Drosophila melanogaster Orct2, Organic cation transporter-like protein

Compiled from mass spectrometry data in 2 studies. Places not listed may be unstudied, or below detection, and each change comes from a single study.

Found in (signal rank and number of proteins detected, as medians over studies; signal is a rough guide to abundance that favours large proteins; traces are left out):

* S2R+ cells — #630 of 4200 (1 study)

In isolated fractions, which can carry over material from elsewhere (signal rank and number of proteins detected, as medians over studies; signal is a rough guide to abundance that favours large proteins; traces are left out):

* Kc167 cells, nucleus — #700 of 3600 (1 study)

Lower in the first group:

* Fl(2)d knockdown vs lacZ control knockdown — Drosophila S2R+ cells — 1.6x (n=4)